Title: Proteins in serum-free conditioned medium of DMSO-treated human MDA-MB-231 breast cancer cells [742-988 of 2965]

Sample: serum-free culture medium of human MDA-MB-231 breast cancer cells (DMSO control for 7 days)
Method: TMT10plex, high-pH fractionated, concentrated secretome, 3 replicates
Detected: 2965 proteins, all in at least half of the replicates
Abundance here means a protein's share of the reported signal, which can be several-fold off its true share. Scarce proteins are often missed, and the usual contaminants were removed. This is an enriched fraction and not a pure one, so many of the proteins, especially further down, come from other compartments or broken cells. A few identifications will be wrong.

742. Ubiquitin carboxyl-terminal hydrolase isozyme L3 (UCHL3) [P15374]; 0.037%, usual location: cytoplasm
743. Large ribosomal subunit protein uL11 (RPL12) [P30050]; 0.037%, usual location: cytoplasm
744. Adenine phosphoribosyltransferase (APRT) [P07741]; 0.037%, usual location: cytoplasm
745. Peptidyl-prolyl cis-trans isomerase C (PPIC) [P45877]; 0.037%, usual location: cytoplasm
746. Galectin-3 (LGALS3) [P17931]; 0.036%, usual location: cytoplasm and nucleus
747. Serine/threonine-protein kinase 10 (STK10) [O94804]; 0.036%, usual location: cell membrane
748. Palmitoyl-protein thioesterase 1 (PPT1) [P50897]; 0.036%, usual location: lysosome and secreted
749. Caldesmon (CALD1) [Q05682]; 0.036%, usual location: cytoplasm and cytoskeleton
750. Pre-mRNA-processing factor 19 (PRPF19) [Q9UMS4]; 0.036%, usual location: nucleus and nucleoplasm
751. Tetratricopeptide repeat protein 1 (TTC1) [Q99614]; 0.036%
752. Synaptic vesicle membrane protein VAT-1 homolog (VAT1) [Q99536]; 0.036%, usual location: cytoplasm and mitochondrion
753. Eukaryotic translation initiation factor 2 subunit 3 (EIF2S3) [P41091]; 0.036%, usual location: cytoplasm and cytosol
754. Proteasome subunit beta type-6 (PSMB6) [P28072]; 0.036%, usual location: cytoplasm and nucleus
755. m7GpppX diphosphatase (DCPS) [Q96C86]; 0.036%, usual location: cytoplasm and nucleus
756. Clathrin light chain A (CLTA) [P09496]; 0.036%, usual location: cytoplasmic vesicle membrane and membrane
757. DnaJ homolog subfamily C member 3 (DNAJC3) [Q13217]; 0.036%, usual location: endoplasmic reticulum
758. Pappalysin-1 (PAPPA) [Q13219]; 0.036%, usual location: secreted
759. Eukaryotic translation initiation factor 3 subunit I (EIF3I) [Q13347]; 0.036%, usual location: cytoplasm
760. TIP41-like protein (TIPRL) [O75663]; 0.036%, usual location: cytoplasm
761. Peptidyl-prolyl cis-trans isomerase FKBP3 (FKBP3) [Q00688]; 0.036%, usual location: nucleus
762. Serpin B9 (SERPINB9) [P50453]; 0.036%, usual location: cytoplasm
763. Neural cell adhesion molecule 1 (NCAM1) [P13591]; 0.036%, usual location: cell membrane and secreted
764. Ubiquitin-conjugating enzyme E2 N (UBE2N) [P61088]; 0.036%, usual location: nucleus and cytoplasm
765. EH domain-containing protein 2 (EHD2) [Q9NZN4]; 0.036%, usual location: cell membrane and membrane
766. ADP-sugar pyrophosphatase (NUDT5) [Q9UKK9]; 0.035%, usual location: nucleus
767. RNA cytosine C(5)-methyltransferase NSUN2 (NSUN2) [Q08J23]; 0.035%, usual location: nucleus and nucleolus
768. Cullin-2 (CUL2) [Q13617]; 0.035%, usual location: nucleus
769. cAMP-dependent protein kinase type I-alpha regulatory subunit (PRKAR1A) [P10644]; 0.035%, usual location: cell membrane
770. Large ribosomal subunit protein eL28 (RPL28) [P46779]; 0.035%, usual location: cytoplasm
771. Ganglioside GM2 activator (GM2A) [P17900]; 0.035%, usual location: lysosome
772. CAP-Gly domain-containing linker protein 1 (CLIP1) [P30622]; 0.035%, usual location: cytoplasm and cytoskeleton
773. Cell division control protein 42 homolog (CDC42) [P60953]; 0.035%, usual location: cell membrane and cytoplasm
774. Heterogeneous nuclear ribonucleoprotein R (HNRNPR) [O43390]; 0.035%, usual location: nucleus and microsome
775. Ubiquitin thioesterase OTUB1 (OTUB1) [Q96FW1]; 0.035%, usual location: cytoplasm
776. Multiple inositol polyphosphate phosphatase 1 (MINPP1) [Q9UNW1]; 0.035%, usual location: endoplasmic reticulum and secreted
777. Protein phosphatase methylesterase 1 (PPME1) [Q9Y570]; 0.035%
778. Splicing factor 3B subunit 3 (SF3B3) [Q15393]; 0.035%, usual location: nucleus
779. 26S proteasome regulatory subunit 6B (PSMC4) [P43686]; 0.035%, usual location: cytoplasm and nucleus
780. Isopentenyl-diphosphate Delta-isomerase 1 (IDI1) [Q13907]; 0.035%, usual location: peroxisome
781. Ester hydrolase C11orf54 (C11orf54) [Q9H0W9]; 0.035%, usual location: nucleus and cytoplasm
782. Epidermal growth factor receptor kinase substrate 8-like protein 2 (EPS8L2) [Q9H6S3]; 0.035%, usual location: cytoplasm and cell projection
783. Charged multivesicular body protein 1a (CHMP1A) [Q9HD42]; 0.035%, usual location: cytoplasm and endosome membrane
784. Glutathione S-transferase Mu 3 (GSTM3) [P21266]; 0.035%, usual location: cytoplasm
785. Di-N-acetylchitobiase (CTBS) [Q01459]; 0.035%, usual location: lysosome
786. Structural maintenance of chromosomes protein 3 (SMC3) [Q9UQE7]; 0.035%, usual location: nucleus and chromosome
787. Importin-9 (IPO9) [Q96P70]; 0.035%, usual location: cytoplasm and nucleus
788. Cytoplasmic dynein 1 intermediate chain 2 (DYNC1I2) [Q13409]; 0.035%, usual location: cytoplasm and cytoskeleton
789. Major prion protein (PRNP) [P04156]; 0.035%, usual location: cell membrane and Golgi
790. Zinc finger protein 185 (ZNF185) [O15231]; 0.034%, usual location: cytoplasm and cytoskeleton
791. Protein RCC2 (RCC2) [Q9P258]; 0.034%, usual location: nucleus and nucleolus
792. Integrin alpha-3 (ITGA3) [P26006]; 0.034%, usual location: cell membrane and cell projection
793. Interleukin-6 receptor subunit beta (IL6ST) [P40189]; 0.034%, usual location: cell membrane and secreted
794. Small ribosomal subunit protein uS15 (RPS13) [P62277]; 0.034%, usual location: cytoplasm and nucleus
795. Protein SET (SET) [Q01105]; 0.034%, usual location: cytoplasm and cytosol
796. Geranylgeranyl transferase type-2 subunit alpha (RABGGTA) [Q92696]; 0.034%
797. Intercellular adhesion molecule 5 (ICAM5) [Q9UMF0]; 0.034%, usual location: membrane
798. Thioredoxin domain-containing protein 17 (TXNDC17) [Q9BRA2]; 0.034%, usual location: cytoplasm
799. Apoptosis inhibitor 5 (API5) [Q9BZZ5]; 0.034%, usual location: nucleus and cytoplasm
800. Kynurenine--oxoglutarate transaminase 3 (KYAT3) [Q6YP21]; 0.034%
801. Calponin-3 (CNN3) [Q15417]; 0.034%
802. Beta-galactosidase (GLB1) [P16278]; 0.034%, usual location: lysosome and cytoplasm
803. Aminoacylase-1 (ACY1) [Q03154]; 0.034%, usual location: cytoplasm
804. Mesencephalic astrocyte-derived neurotrophic factor (MANF) [P55145]; 0.034%, usual location: secreted and endoplasmic reticulum
805. Procollagen galactosyltransferase 1 (COLGALT1) [Q8NBJ5]; 0.034%, usual location: endoplasmic reticulum
806. Out at first protein homolog (OAF) [Q86UD1]; 0.034%
807. Tumor necrosis factor receptor superfamily member 12A (TNFRSF12A) [Q9NP84]; 0.034%, usual location: membrane
808. Tripeptidyl-peptidase 1 (TPP1) [O14773]; 0.034%, usual location: lysosome and melanosome
809. Peroxiredoxin-5, mitochondrial (PRDX5) [P30044]; 0.034%, usual location: mitochondrion and cytoplasm
810. Bis(monoacylglycero)phosphate synthase CLN5 (CLN5) [O75503]; 0.034%, usual location: lysosome and membrane
811. Heterogeneous nuclear ribonucleoprotein D-like (HNRNPDL) [O14979]; 0.034%, usual location: nucleus and cytoplasm
812. Rho GTPase-activating protein 1 (ARHGAP1) [Q07960]; 0.034%, usual location: cytoplasm
813. Paxillin (PXN) [P49023]; 0.034%, usual location: cytoplasm and cytoskeleton
814. Large ribosomal subunit protein uL22 (RPL17) [P18621]; 0.034%, usual location: cytoplasm
815. Lysosomal phospholipase A and acyltransferase (PLA2G15) [Q8NCC3]; 0.034%, usual location: lysosome and secreted
816. SH3 domain-binding glutamic acid-rich-like protein 3 (SH3BGRL3) [Q9H299]; 0.034%, usual location: cytoplasm and cytosol
817. MHC class I polypeptide-related sequence A (MICA) [Q29983]; 0.034%, usual location: cell membrane and cytoplasm
818. UDP-glucose 4-epimerase (GALE) [Q14376]; 0.033%
819. Programmed cell death protein 5 (PDCD5) [O14737]; 0.033%
820. Dihydrolipoyl dehydrogenase, mitochondrial (DLD) [P09622]; 0.033%, usual location: mitochondrion and nucleus
821. Carboxymethylenebutenolidase homolog (CMBL) [Q96DG6]; 0.033%, usual location: cytoplasm and cytosol
822. Prefoldin subunit 1 (PFDN1) [O60925]; 0.033%
823. Eukaryotic initiation factor 4A-II (EIF4A2) [Q14240]; 0.033%
824. Serine/threonine-protein phosphatase CPPED1 (CPPED1) [Q9BRF8]; 0.033%, usual location: cytoplasm
825. Small ribosomal subunit protein eS10 (RPS10) [P46783]; 0.033%, usual location: cytoplasm and nucleus
826. Queuosine 5'-phosphate N-glycosylase/hydrolase (QNG1) [Q5T6V5]; 0.033%
827. Actin-related protein 2/3 complex subunit 3 (ARPC3) [O15145]; 0.033%, usual location: cytoplasm and cytoskeleton
828. Protein FAM107B (FAM107B) [Q9H098]; 0.033%
829. N-acetyllactosaminide beta-1,6-N-acetylglucosaminyl-transferase (GCNT2) [Q8N0V5]; 0.033%, usual location: Golgi
830. Eukaryotic translation initiation factor 3 subunit M (EIF3M) [Q7L2H7]; 0.033%, usual location: cytoplasm
831. Large ribosomal subunit protein eL33 (RPL35A) [P18077]; 0.033%, usual location: cytoplasm
832. Endoplasmic reticulum mannosyl-oligosaccharide 1,2-alpha-mannosidase (MAN1B1) [Q9UKM7]; 0.033%, usual location: endoplasmic reticulum
833. Pro-neuregulin-1, membrane-bound isoform (NRG1) [Q02297]; 0.033%, usual location: cell membrane and secreted
834. Hexokinase-2 (HK2) [P52789]; 0.033%, usual location: mitochondrion and cytoplasm
835. Inhibin beta A chain (INHBA) [P08476]; 0.033%, usual location: secreted
836. RuvB-like 2 (RUVBL2) [Q9Y230]; 0.033%, usual location: nucleus and nucleoplasm
837. Cysteine and glycine-rich protein 1 (CSRP1) [P21291]; 0.033%, usual location: nucleus
838. Putative hydroxypyruvate isomerase (HYI) [Q5T013]; 0.033%
839. Membrane-bound transcription factor site-1 protease (MBTPS1) [Q14703]; 0.033%, usual location: endoplasmic reticulum and Golgi
840. UL16-binding protein 2 (ULBP2) [Q9BZM5]; 0.033%, usual location: cell membrane and endoplasmic reticulum
841. Syntenin-1 (SDCBP) [O00560]; 0.033%, usual location: cell junction and focal adhesion
842. Ubiquitin-conjugating enzyme E2 K (UBE2K) [P61086]; 0.033%, usual location: cytoplasm
843. Sushi repeat-containing protein SRPX (SRPX) [P78539]; 0.033%, usual location: cell surface
844. Fructose-bisphosphate aldolase C (ALDOC) [P09972]; 0.033%
845. Phosphatidylinositol transfer protein beta isoform (PITPNB) [P48739]; 0.033%, usual location: Golgi and endoplasmic reticulum
846. N-acetyl-D-glucosamine kinase (NAGK) [Q9UJ70]; 0.033%
847. Catalase (CAT) [P04040]; 0.033%, usual location: peroxisome
848. Glucosamine-6-phosphate deaminase 1 (GNPDA1) [P46926]; 0.033%, usual location: cytoplasm
849. Peptidyl-prolyl cis-trans isomerase D (PPID) [Q08752]; 0.033%, usual location: cytoplasm and nucleus
850. NAD(P)H-hydrate epimerase (NAXE) [Q8NCW5]; 0.033%, usual location: mitochondrion and secreted
851. Glutathione reductase, mitochondrial (GSR) [P00390]; 0.033%, usual location: mitochondrion and cytoplasm
852. Profilin-2 (PFN2) [P35080]; 0.033%, usual location: cytoplasm and cytoskeleton
853. Collagen alpha-1(XVIII) chain (COL18A1) [P39060]; 0.033%, usual location: secreted and extracellular space
854. Proteasome subunit beta type-7 (PSMB7) [Q99436]; 0.033%, usual location: cytoplasm and nucleus
855. Receptor-type tyrosine-protein phosphatase kappa (PTPRK) [Q15262]; 0.033%, usual location: cell junction and adherens junction
856. DnaJ homolog subfamily C member 7 (DNAJC7) [Q99615]; 0.032%, usual location: cytoplasm and nucleus
857. Astrocytic phosphoprotein PEA-15 (PEA15) [Q15121]; 0.032%, usual location: cytoplasm
858. Plastin-1 (PLS1) [Q14651]; 0.032%, usual location: cytoplasm and cell projection
859. E3 ubiquitin-protein ligase HUWE1 (HUWE1) [Q7Z6Z7]; 0.032%, usual location: cytoplasm and nucleus
860. Ras suppressor protein 1 (RSU1) [Q15404]; 0.032%
861. Coiled-coil domain-containing protein 124 (CCDC124) [Q96CT7]; 0.032%, usual location: cytoplasm and cytoskeleton
862. Sushi domain-containing protein 5 (SUSD5) [O60279]; 0.032%, usual location: membrane
863. Peptidyl-prolyl cis-trans isomerase-like 1 (PPIL1) [Q9Y3C6]; 0.032%, usual location: nucleus
864. Small ribosomal subunit protein uS7 (RPS5) [P46782]; 0.032%, usual location: cytoplasm and nucleus
865. Hepatocyte growth factor-regulated tyrosine kinase substrate (HGS) [O14964]; 0.032%, usual location: cytoplasm and early endosome membrane
866. Protein S100-A13 (S100A13) [Q99584]; 0.032%, usual location: cytoplasm and secreted
867. Small glutamine-rich tetratricopeptide repeat-containing protein alpha (SGTA) [O43765]; 0.032%, usual location: cytoplasm and nucleus
868. Large ribosomal subunit protein uL1 (RPL10A) [P62906]; 0.032%, usual location: cytoplasm
869. N-alpha-acetyltransferase 50 (NAA50) [Q9GZZ1]; 0.032%, usual location: cytoplasm and nucleus
870. Renin receptor (ATP6AP2) [O75787]; 0.032%, usual location: endoplasmic reticulum and lysosome
871. Interferon-induced protein with tetratricopeptide repeats 3 (IFIT3) [O14879]; 0.032%, usual location: cytoplasm and mitochondrion
872. Inositol monophosphatase 1 (IMPA1) [P29218]; 0.032%, usual location: cytoplasm
873. STAM-binding protein (STAMBP) [O95630]; 0.032%, usual location: nucleus and membrane
874. Putative peptidyl-tRNA hydrolase PTRHD1 (PTRHD1) [Q6GMV3]; 0.032%
875. Small ribosomal subunit protein eS12 (RPS12) [P25398]; 0.032%, usual location: cytoplasm and nucleus
876. Anosmin-1 (ANOS1) [P23352]; 0.032%, usual location: cell membrane and secreted
877. Septin-7 (SEPTIN7) [Q16181]; 0.032%, usual location: cytoplasm and chromosome
878. Bifunctional 3'-phosphoadenosine 5'-phosphosulfate synthase 1 (PAPSS1) [O43252]; 0.032%
879. Epsilon-sarcoglycan (SGCE) [O43556]; 0.032%, usual location: cell membrane and sarcolemma
880. ATP-dependent RNA helicase DDX3X (DDX3X) [O00571]; 0.032%, usual location: cell membrane and nucleus
881. Adhesion G protein-coupled receptor E5 (ADGRE5) [P48960]; 0.032%, usual location: cell membrane and secreted
882. Small ribosomal subunit protein eS8 (RPS8) [P62241]; 0.032%, usual location: cytoplasm and membrane
883. Afamin (AFM) [P43652]; 0.032%, usual location: secreted
884. Biliverdin reductase A (BLVRA) [P53004]; 0.031%, usual location: cytoplasm and cytosol
885. KIF-binding protein (KIFBP) [Q96EK5]; 0.031%, usual location: cytoplasm and cytoskeleton
886. 26S proteasome non-ATPase regulatory subunit 9 (PSMD9) [O00233]; 0.031%
887. Polypeptide N-acetylgalactosaminyltransferase 5 (GALNT5) [Q7Z7M9]; 0.031%, usual location: Golgi
888. Adenosine 5'-monophosphoramidase HINT1 (HINT1) [P49773]; 0.031%, usual location: cytoplasm and nucleus
889. Large ribosomal subunit protein eL19 (RPL19) [P84098]; 0.031%, usual location: cytoplasm
890. Insulin-like growth factor-binding protein-like 1 (IGFBPL1) [Q8WX77]; 0.031%, usual location: secreted
891. Splicing factor 3A subunit 1 (SF3A1) [Q15459]; 0.031%, usual location: nucleus
892. Eukaryotic translation initiation factor 3 subunit F (EIF3F) [O00303]; 0.031%, usual location: cytoplasm
893. Insulin-like growth factor-binding protein 2 (IGFBP2) [P18065]; 0.031%, usual location: secreted
894. Rap1 GTPase-GDP dissociation stimulator 1 (RAP1GDS1) [P52306]; 0.031%, usual location: cytoplasm and cytosol
895. Probable ATP-dependent RNA helicase DDX5 (DDX5) [P17844]; 0.031%, usual location: nucleus and nucleolus
896. Cystatin-SN (CST1) [P01037]; 0.031%, usual location: secreted
897. N-acetylgalactosaminyltransferase 7 (GALNT7) [Q86SF2]; 0.031%, usual location: Golgi
898. AP-2 complex subunit alpha-2 (AP2A2) [O94973]; 0.031%, usual location: cell membrane and membrane
899. Prefoldin subunit 5 (PFDN5) [Q99471]; 0.031%, usual location: nucleus and cytoplasm
900. Large ribosomal subunit protein uL14 (RPL23) [P62829]; 0.031%, usual location: cytoplasm
901. Neuropilin-2 (NRP2) [O60462]; 0.031%, usual location: membrane and secreted
902. Adenylate kinase isoenzyme 1 (AK1) [P00568]; 0.031%, usual location: cytoplasm
903. Enolase-phosphatase E1 (ENOPH1) [Q9UHY7]; 0.031%, usual location: cytoplasm and nucleus
904. SH3 domain-containing kinase-binding protein 1 (SH3KBP1) [Q96B97]; 0.031%, usual location: cytoplasm and cytoskeleton
905. Hsc70-interacting protein (ST13) [P50502]; 0.031%, usual location: cytoplasm
906. Neogenin (NEO1) [Q92859]; 0.031%, usual location: cell membrane
907. Charged multivesicular body protein 4b (CHMP4B) [Q9H444]; 0.031%, usual location: cytoplasm and cytosol
908. Glucosamine 6-phosphate N-acetyltransferase (GNPNAT1) [Q96EK6]; 0.031%, usual location: Golgi and endosome membrane
909. 26S proteasome non-ATPase regulatory subunit 8 (PSMD8) [P48556]; 0.031%
910. Mitogen-activated protein kinase 14 (MAPK14) [Q16539]; 0.03%, usual location: cytoplasm and nucleus
911. Endoplasmic reticulum resident protein 44 (ERP44) [Q9BS26]; 0.03%, usual location: endoplasmic reticulum
912. Acetyl-CoA acetyltransferase, cytosolic (ACAT2) [Q9BWD1]; 0.03%, usual location: cytoplasm and cytosol
913. HLA class I histocompatibility antigen, C alpha chain (HLA-C) [P10321]; 0.03%, usual location: cell membrane and endoplasmic reticulum
914. Tyrosine-protein phosphatase non-receptor type 23 (PTPN23) [Q9H3S7]; 0.03%, usual location: nucleus and cytoplasm
915. COP9 signalosome complex subunit 5 (COPS5) [Q92905]; 0.03%, usual location: cytoplasm and cytosol
916. Elongin-B (ELOB) [Q15370]; 0.03%, usual location: nucleus
917. Cdc42-interacting protein 4 (TRIP10) [Q15642]; 0.03%, usual location: cytoplasm and cytoskeleton
918. Large ribosomal subunit protein eL21 (RPL21) [P46778]; 0.03%, usual location: cytoplasm and cytosol
919. Large ribosomal subunit protein uL6 (RPL9) [P32969]; 0.03%, usual location: cytoplasm
920. Signal transducer and activator of transcription 1-alpha/beta (STAT1) [P42224]; 0.03%, usual location: cytoplasm and nucleus
921. AMP deaminase 2 (AMPD2) [Q01433]; 0.03%
922. Heterogeneous nuclear ribonucleoprotein A3 (HNRNPA3) [P51991]; 0.03%, usual location: nucleus
923. Sulfhydryl oxidase 2 (QSOX2) [Q6ZRP7]; 0.03%, usual location: membrane and secreted
924. Adapter SH3BGRL (SH3BGRL) [O75368]; 0.03%, usual location: cytoplasm and cytosol
925. Carbonyl reductase [NADPH] 3 (CBR3) [O75828]; 0.03%, usual location: cytoplasm
926. Probable cytosolic iron-sulfur protein assembly protein CIAO1 (CIAO1) [O76071]; 0.03%, usual location: cytoplasm
927. Retinoid-inducible serine carboxypeptidase (SCPEP1) [Q9HB40]; 0.03%, usual location: secreted
928. Large ribosomal subunit protein eL18 (RPL18) [Q07020]; 0.029%, usual location: cytoplasm and cytosol
929. DNA replication licensing factor MCM6 (MCM6) [Q14566]; 0.029%, usual location: nucleus and chromosome
930. Small ribosomal subunit protein eS6 (RPS6) [P62753]; 0.029%, usual location: cytoplasm and nucleus
931. Peptidyl-prolyl cis-trans isomerase FKBP9 (FKBP9) [O95302]; 0.029%, usual location: endoplasmic reticulum
932. Glyoxylate reductase/hydroxypyruvate reductase (GRHPR) [Q9UBQ7]; 0.029%
933. Zyxin (ZYX) [Q15942]; 0.029%, usual location: cytoplasm and cytoskeleton
934. COP9 signalosome complex subunit 4 (COPS4) [Q9BT78]; 0.029%, usual location: cytoplasm and nucleus
935. Complement factor I (CFI) [P05156]; 0.029%, usual location: secreted and extracellular space
936. Endoribonuclease LACTB2 (LACTB2) [Q53H82]; 0.029%, usual location: mitochondrion
937. Spermidine synthase (SRM) [P19623]; 0.029%
938. Unconventional myosin-Ic (MYO1C) [O00159]; 0.029%, usual location: cytoplasm and nucleus
939. Proteasome subunit beta type-1 (PSMB1) [P20618]; 0.029%, usual location: cytoplasm and nucleus
940. Platelet-derived growth factor D (PDGFD) [Q9GZP0]; 0.029%, usual location: secreted
941. Eukaryotic initiation factor 4A-III (EIF4A3) [P38919]; 0.029%, usual location: nucleus and cytoplasm
942. Antiviral innate immune response receptor RIG-I (RIGI) [O95786]; 0.029%, usual location: cytoplasm and cell projection
943. ADP-ribosylhydrolase ARH3 (ADPRS) [Q9NX46]; 0.029%, usual location: nucleus and cytoplasm
944. Alpha-N-acetylglucosaminidase (NAGLU) [P54802]; 0.029%, usual location: lysosome
945. Multiple coagulation factor deficiency protein 2 (MCFD2) [Q8NI22]; 0.029%, usual location: endoplasmic reticulum and Golgi
946. 26S proteasome regulatory subunit 8 (PSMC5) [P62195]; 0.029%, usual location: cytoplasm and nucleus
947. Density-regulated protein (DENR) [O43583]; 0.029%, usual location: cytoplasm
948. Nucleotide exchange factor SIL1 (SIL1) [Q9H173]; 0.029%, usual location: endoplasmic reticulum
949. CCHC-type zinc finger nucleic acid binding protein (CNBP) [P62633]; 0.029%, usual location: nucleus and cytoplasm
950. Eukaryotic translation initiation factor 4 gamma 2 (EIF4G2) [P78344]; 0.029%
951. N-sulphoglucosamine sulphohydrolase (SGSH) [P51688]; 0.029%, usual location: lysosome
952. Sortilin (SORT1) [Q99523]; 0.029%, usual location: Golgi and endosome membrane
953. Phosphopantothenate--cysteine ligase (PPCS) [Q9HAB8]; 0.029%
954. Diphosphomevalonate decarboxylase (MVD) [P53602]; 0.029%, usual location: cytoplasm
955. Aflatoxin B1 aldehyde reductase member 2 (AKR7A2) [O43488]; 0.029%, usual location: mitochondrion and Golgi
956. UBX domain-containing protein 1 (UBXN1) [Q04323]; 0.029%, usual location: cytoplasm
957. Vascular cell adhesion protein 1 (VCAM1) [P19320]; 0.029%, usual location: cell membrane and secreted
958. Drebrin (DBN1) [Q16643]; 0.028%, usual location: cytoplasm and cell projection
959. Ephrin type-B receptor 2 (EPHB2) [P29323]; 0.028%, usual location: cell membrane and cell projection
960. Tubulin beta-6 chain (TUBB6) [Q9BUF5]; 0.028%, usual location: cytoplasm and cytoskeleton
961. Low-density lipoprotein receptor-related protein 8 (LRP8) [Q14114]; 0.028%, usual location: cell membrane and secreted
962. Heme-binding protein 2 (HEBP2) [Q9Y5Z4]; 0.028%, usual location: cytoplasm and mitochondrion
963. Lysyl oxidase homolog 4 (LOXL4) [Q96JB6]; 0.028%, usual location: secreted and extracellular space
964. Carbohydrate sulfotransferase 3 (CHST3) [Q7LGC8]; 0.028%, usual location: Golgi
965. Large ribosomal subunit protein uL5 (RPL11) [P62913]; 0.028%, usual location: nucleus and nucleolus
966. Tropomodulin-3 (TMOD3) [Q9NYL9]; 0.028%, usual location: cytoplasm and cytoskeleton
967. RNA-binding protein FUS (FUS) [P35637]; 0.028%, usual location: nucleus
968. Aldehyde dehydrogenase family 16 member A1 (ALDH16A1) [Q8IZ83]; 0.028%
969. Quinone oxidoreductase-like protein 1 (CRYZL1) [O95825]; 0.028%, usual location: early endosome
970. Ephrin-B2 (EFNB2) [P52799]; 0.028%, usual location: cell membrane and cell junction
971. Alpha-soluble NSF attachment protein (NAPA) [P54920]; 0.028%, usual location: cell membrane
972. F-actin-capping protein subunit beta (CAPZB) [P47756]; 0.028%, usual location: cytoplasm and cytoskeleton
973. Serine/threonine-protein phosphatase 2A 56 kDa regulatory subunit delta isoform (PPP2R5D) [Q14738]; 0.028%, usual location: cytoplasm and nucleus
974. 2',5'-phosphodiesterase 12 (PDE12) [Q6L8Q7]; 0.028%, usual location: mitochondrion
975. Serine hydroxymethyltransferase, mitochondrial (SHMT2) [P34897]; 0.028%, usual location: mitochondrion and cytoplasm
976. N-acetyllactosaminide beta-1,3-N-acetylglucosaminyltransferase 2 (B3GNT2) [Q9NY97]; 0.028%, usual location: Golgi
977. Protein phosphatase 1F (PPM1F) [P49593]; 0.028%
978. Low-density lipoprotein receptor-related protein 6 (LRP6) [O75581]; 0.028%, usual location: cell membrane and endoplasmic reticulum
979. Guanylate-binding protein 1 (GBP1) [P32455]; 0.028%, usual location: cytoplasmic vesicle membrane and Golgi
980. Exportin-5 (XPO5) [Q9HAV4]; 0.028%, usual location: nucleus and cytoplasm
981. Poliovirus receptor (PVR) [P15151]; 0.028%, usual location: cell membrane and secreted
982. 3-ketoacyl-CoA thiolase, mitochondrial (ACAA2) [P42765]; 0.028%, usual location: mitochondrion
983. Eukaryotic translation initiation factor 4H (EIF4H) [Q15056]; 0.028%, usual location: cytoplasm and perinuclear region
984. Matrix remodeling-associated protein 8 (MXRA8) [Q9BRK3]; 0.028%, usual location: cell membrane and cell junction
985. BAG family molecular chaperone regulator 2 (BAG2) [O95816]; 0.028%
986. Protein CutA (CUTA) [O60888]; 0.028%
987. Far upstream element-binding protein 1 (FUBP1) [Q96AE4]; 0.028%, usual location: nucleus
988. DnaJ homolog subfamily A member 1 (DNAJA1) [P31689]; 0.027%, usual location: membrane and cytoplasm